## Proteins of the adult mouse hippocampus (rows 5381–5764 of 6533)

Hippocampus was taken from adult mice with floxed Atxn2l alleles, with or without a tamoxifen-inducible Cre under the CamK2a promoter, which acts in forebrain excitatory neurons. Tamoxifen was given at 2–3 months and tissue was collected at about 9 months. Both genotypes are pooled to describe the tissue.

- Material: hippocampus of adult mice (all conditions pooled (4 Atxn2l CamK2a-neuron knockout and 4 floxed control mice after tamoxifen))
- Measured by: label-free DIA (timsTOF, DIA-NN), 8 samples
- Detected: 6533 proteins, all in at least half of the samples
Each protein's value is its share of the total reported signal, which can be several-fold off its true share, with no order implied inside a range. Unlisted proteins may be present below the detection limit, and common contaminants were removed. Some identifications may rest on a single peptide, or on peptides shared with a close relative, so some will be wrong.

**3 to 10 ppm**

| gene | protein name | organism |
| --- | --- | --- |
| AARSD1 |  |  |
| ABCA8 |  |  |
| ABCA9 |  |  |
| ABCB4 |  |  |
| ABCD1 |  |  |
| ABCG1 |  |  |
| ABHD17C |  |  |
| ACTR6 |  |  |
| ACVR1B |  |  |
| ADAM17 |  |  |
| AFAP1L2 |  |  |
| ALKBH3 |  |  |
| ANAPC11 |  |  |
| ANAPC5 |  |  |
| ANKLE2 |  |  |
| ANKRD50 |  |  |
| ANKRD52 |  |  |
| ANTXR1 |  |  |
| APBB3 |  |  |
| ARAP1 |  |  |
| ARHGAP10 |  |  |
| ARHGAP18 |  |  |
| ARHGAP27 |  |  |
| ARHGEF10L |  |  |
| ARHGEF18 |  |  |
| ARID4A |  |  |
| ARID4B |  |  |
| ARMCX2 |  |  |
| ARSA |  |  |
| ATF7IP |  |  |
| ATG13 |  |  |
| ATN1 |  |  |
| ATP11B |  |  |
| ATP11C |  |  |
| B3GLCT |  |  |
| BBS7 |  |  |
| BBS9 |  |  |
| BCCIP |  |  |
| BMPR1A |  |  |
| BRMS1L |  |  |
| BTAF1 |  |  |
| C1orf21 |  |  |
| C1orf52 |  |  |
| C7orf25 |  |  |
| CA10 |  |  |
| CAAP1 |  |  |
| CACNA1D |  |  |
| CALY |  |  |
| CAMK1G |  |  |
| CASD1 |  |  |
| CASTOR2 |  |  |
| CCDC134 | Coiled-coil domain-containing protein 134 isoform X2 | Carlito syrichta |
| CD99L2 |  |  |
| CDH12 |  |  |
| CDH20 |  |  |
| CDIP1 |  |  |
| CDK5RAP3 |  |  |
| CDK7 |  |  |
| CDKAL1 |  |  |
| CEMIP2 |  |  |
| CETN2 |  |  |
| CETN3 |  |  |
| CGGBP1 |  |  |
| CHCHD7 |  |  |
| CHD8 |  |  |
| CIAO2A |  |  |
| CLIP4 |  |  |
| CNEP1R1 |  |  |
| CNTN5 |  |  |
| CNTN6 |  |  |
| COBL |  |  |
| COG1 |  |  |
| COL25A1 |  |  |
| COMMD7 |  |  |
| CPQ |  |  |
| CPT1C |  |  |
| CSMD1 |  |  |
| DAD1 |  |  |
| DCUN1D2 |  |  |
| DDX41 |  |  |
| DENND6B |  |  |
| DHCR24 |  |  |
| DHCR7 |  |  |
| DHRS7 |  |  |
| DHTKD1 |  |  |
| DIMT1 |  |  |
| DIPK2A |  |  |
| DIS3 |  |  |
| DLC1 |  |  |
| DLG5 |  |  |
| DOP1A |  |  |
| DOP1B |  |  |
| DPH1 |  |  |
| DPH5 |  |  |
| DPH6 |  |  |
| DUSP10 |  |  |
| ECD |  |  |
| ECEL1 |  |  |
| EEIG1 |  |  |
| EEIG2 |  |  |
| EFNA3 |  |  |
| EGR3 |  |  |
| EIF2AK4 |  |  |
| ELOA |  |  |
| EMC4 |  |  |
| EMG1 |  |  |
| EMSY |  |  |
| ENTPD2 |  |  |
| ENTPD5 |  |  |
| EP400 |  |  |
| EPC2 |  |  |
| EPHA7 |  |  |
| EPHB6 |  |  |
| EPN3 |  |  |
| EXOSC4 |  |  |
| F2 |  |  |
| FAM114A1 | Protein NOXP20 | Pipra filicauda |
| FAT3 |  |  |
| FBXL18 |  |  |
| FBXL3 |  |  |
| FBXO30 |  |  |
| FBXO4 |  |  |
| FBXW7 |  |  |
| FCHSD1 |  |  |
| FEZ2 |  |  |
| FGF2 |  |  |
| FHIP2B |  |  |
| FKBP9 |  |  |
| FLCN |  |  |
| FMO1 |  |  |
| FOXK2 |  |  |
| FOXP1 |  |  |
| FRS2 |  |  |
| FUT11 |  |  |
| FUT8 |  |  |
| GAA |  |  |
| GABRD |  |  |
| GALM |  |  |
| GALNT18 |  |  |
| GBA1 |  |  |
| GCA |  |  |
| GCSH |  |  |
| GLRX |  |  |
| GNG8 |  |  |
| GNL2 |  |  |
| GPATCH8 |  |  |
| GPR107 |  |  |
| GPR37 |  |  |
| GPX5 |  |  |
| GRIN2C |  |  |
| GRIP2 |  |  |
| GRK5 |  |  |
| GRK6 |  |  |
| GRN |  |  |
| GSG1L |  |  |
| GTF2E1 |  |  |
| GTF3C2 |  |  |
| HARS2 |  |  |
| HCFC2 |  |  |
| HCN4 |  |  |
| HERPUD2 |  |  |
| HMBOX1 |  |  |
| HPF1 |  |  |
| HTATIP2 |  |  |
| ID4 |  |  |
| IFT172 |  |  |
| IFT52 |  |  |
| IGDCC4 |  |  |
| IGHV1-45 |  |  |
| ING2 |  |  |
| INTS11 |  |  |
| INTS4 |  |  |
| ITGB3 |  |  |
| JCAD |  |  |
| JPH4 |  |  |
| JUN |  |  |
| JUND |  |  |
| KAT5 |  |  |
| KAT7 |  |  |
| KCNC4 |  |  |
| KCTD1 |  |  |
| KDM5B |  |  |
| KIAA1522 | KIAA1522 | Felis catus |
| KIF13A |  |  |
| KLHL4 |  |  |
| KLHL7 |  |  |
| KLHL9 |  |  |
| LMTK2 |  |  |
| LONP2 |  |  |
| LPCAT1 |  |  |
| LPCAT4 |  |  |
| LRP6 |  |  |
| M6PR |  |  |
| MACO1 |  |  |
| MAN1A2 |  |  |
| MAP3K2 |  |  |
| MCMBP |  |  |
| MED10 |  |  |
| MED22 |  |  |
| MED27 |  |  |
| MEPCE |  |  |
| MID1 |  |  |
| MINDY1 |  |  |
| MINPP1 |  |  |
| MLLT6 |  |  |
| MNAT1 |  |  |
| MOCS1 |  |  |
| MORC3 |  |  |
| MORN4 |  |  |
| MRPL11 |  |  |
| MRPL9 |  |  |
| MRPS10 |  |  |
| MRPS28 |  |  |
| MSH6 |  |  |
| MSRB3 |  |  |
| MTFMT |  |  |
| MYL12B |  |  |
| MYO1E |  |  |
| MYOF |  |  |
| MYT1L |  |  |
| NAB1 |  |  |
| NASP |  |  |
| NDN |  |  |
| NELFE |  |  |
| NEMF |  |  |
| NFX1 |  |  |
| NFXL1 |  |  |
| NFYB |  |  |
| NFYC |  |  |
| NGB |  |  |
| NGLY1 |  |  |
| NIPBL |  |  |
| NKAIN1 |  |  |
| NMD3 |  |  |
| NOA1 |  |  |
| NOL4 |  |  |
| NR2F2 |  |  |
| NRF1 |  |  |
| NRG3 |  |  |
| NT5C3B |  |  |
| NUDT3 |  |  |
| NUP50 |  |  |
| NVL |  |  |
| ODF2 |  |  |
| OPRD1 |  |  |
| OSBPL3 |  |  |
| PAK4 |  |  |
| PAN3 |  |  |
| PANX1 |  |  |
| PCBP4 |  |  |
| PCDH8 |  |  |
| PCID2 |  |  |
| PCNX1 |  |  |
| PDE4DIP |  |  |
| PHACTR3 |  |  |
| PIAS1 |  |  |
| PID1 |  |  |
| PIK3C2A |  |  |
| PLA2G4A |  |  |
| PLEK |  |  |
| PLXDC2 |  |  |
| PNISR |  |  |
| PNPLA6 |  |  |
| POLR2D |  |  |
| POLR3A |  |  |
| POLR3B |  |  |
| POLR3F |  |  |
| PON2 |  |  |
| POU3F3 |  |  |
| PPDPF |  |  |
| PPFIBP1 |  |  |
| PPP1R11 |  |  |
| PPP1R3F |  |  |
| PPP2R1B |  |  |
| PRMT3 |  |  |
| PRPF18 |  |  |
| PRPF39 |  |  |
| PRR12 |  |  |
| PTGFRN |  |  |
| PTPN12 |  |  |
| RADIL |  |  |
| RBFOX3 |  |  |
| RBM15B |  |  |
| RBM28 |  |  |
| RC3H1 |  |  |
| RCOR3 |  |  |
| RDH11 |  |  |
| RELA |  |  |
| RGL1 |  |  |
| RHOBTB2 |  |  |
| RHOQ |  |  |
| RIN2 |  |  |
| RIOK3 |  |  |
| RIT1 |  |  |
| RMDN1 |  |  |
| RNF149 |  |  |
| RNF157 |  |  |
| RNF31 |  |  |
| RPGR |  |  |
| RPL7L1 |  |  |
| RPS6KA4 |  |  |
| RRM1 |  |  |
| RRP9 |  |  |
| SAMD4B |  |  |
| SDF4 |  |  |
| SEMA3E |  |  |
| SETDB1 |  |  |
| SF3B5 |  |  |
| SGCE |  |  |
| SHPK |  |  |
| SIK2 |  |  |
| SLAIN2 |  |  |
| SLC12A4 |  |  |
| SLC25A36 |  |  |
| SLC30A5 |  |  |
| SLC35B1 |  |  |
| SLC36A1 |  |  |
| SLC5A3 |  |  |
| SLC9A9 |  |  |
| SLIT2 |  |  |
| SMAD3 |  |  |
| SMARCC1 |  |  |
| SMG6 |  |  |
| SMOX |  |  |
| SNAP23 |  |  |
| SNX29 |  |  |
| SNX33 |  |  |
| SOAT1 |  |  |
| SP2 |  |  |
| SP3 |  |  |
| SPAG1 |  |  |
| SPEN |  |  |
| SPRED3 |  |  |
| SPTLC2 |  |  |
| ST6GALNAC5 |  |  |
| ST7 |  |  |
| STAC2 |  |  |
| STAMBP |  |  |
| STX18 |  |  |
| SUGCT |  |  |
| SUGP1 |  |  |
| SUN2 |  |  |
| SYTL2 |  |  |
| TADA3 |  |  |
| TAF10 |  |  |
| TAMALIN |  |  |
| TBC1D23 |  |  |
| TBC1D25 |  |  |
| TCAF1 |  |  |
| TDG |  |  |
| THAP12 |  |  |
| TMCO3 |  |  |
| TNS2 |  |  |
| TOMM5 |  |  |
| TPST1 |  |  |
| TRABD |  |  |
| TRUB1 |  |  |
| TTC4 |  |  |
| TTLL7 |  |  |
| TXLNG |  |  |
| UGDH |  |  |
| UHRF2 |  |  |
| UNC5D |  |  |
| USP16 |  |  |
| USP21 |  |  |
| USP33 |  |  |
| USP34 |  |  |
| USP45 |  |  |
| UTP15 |  |  |
| VASP |  |  |
| VRK1 |  |  |
| WASF2 |  |  |
| WDR81 |  |  |
| WWP2 |  |  |
| ZAP70 |  |  |
| ZC3HC1 |  |  |
| ZFYVE26 |  |  |
| ZFYVE28 |  |  |
| ZHX2 |  |  |
| ZNF24 |  |  |
| ZNF384 |  |  |
| ZNF532 |  |  |
| ZNF787 |  |  |
| ZSCAN26 |  |  |